# abcb6a – ATP-binding cassette sub-family B member 6, Danio rerio

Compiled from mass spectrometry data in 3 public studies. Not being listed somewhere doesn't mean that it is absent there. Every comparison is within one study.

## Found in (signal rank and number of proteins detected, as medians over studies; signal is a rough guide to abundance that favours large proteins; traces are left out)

* larval trunk [rank 2000 of 5700 (1 study)]
* ventricle [rank 2100 of 5000 (1 study)]
* atrium [rank 2600 of 5300 (1 study)]
* PAC2 cells [rank 4000 of 6400 (1 study)]

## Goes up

* day 28 (late stationary phase) vs day 4 (early exponential phase) — zebrafish PAC2 embryonic cell line cultured cells — 1.8× (n=3)
* day 18 (early stationary phase) vs day 7 (mid-exponential phase) — zebrafish PAC2 embryonic cell line cultured cells — 1.8× (n=3)